== Aminopeptidase (CG5839) in Drosophila melanogaster [Q8SWX4] ==

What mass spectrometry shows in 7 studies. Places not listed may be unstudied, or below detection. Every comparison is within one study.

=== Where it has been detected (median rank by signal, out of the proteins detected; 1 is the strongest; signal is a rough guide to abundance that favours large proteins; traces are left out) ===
* midgut — no. 41 of 1400 (3 studies, 25 to 170)
* larva — no. 470 of 5100 (2 studies, 370 to 570)
* prepupa — no. 2200 of 6900 (1 study)

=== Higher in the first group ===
* POLγ exonuclease-deficient mtDNA mutator vs tamas wild-type control — whole third instar Drosophila melanogaster larvae — 1.5-fold (n=4)

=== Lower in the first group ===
* P. entomophila infection (6 h) vs uninfected — dissected guts of adult male Drosophila melanogaster — 2.4-fold (n=5)
* P. entomophila infection (16 h) vs uninfected — dissected guts of adult male Drosophila melanogaster — 3.9-fold (n=5)
* P. entomophila infection (16 h) vs uninfected — dissected guts of adult female Drosophila melanogaster — 7.2-fold (n=5)
* lgl mutant vs wild type, at 6 h — intestines of adult Drosophila melanogaster — 2.8-fold (n=3)
* 0 h RPF vs -4 h RPF — midguts of w1118 Drosophila melanogaster animals — 1.7-fold (n=4)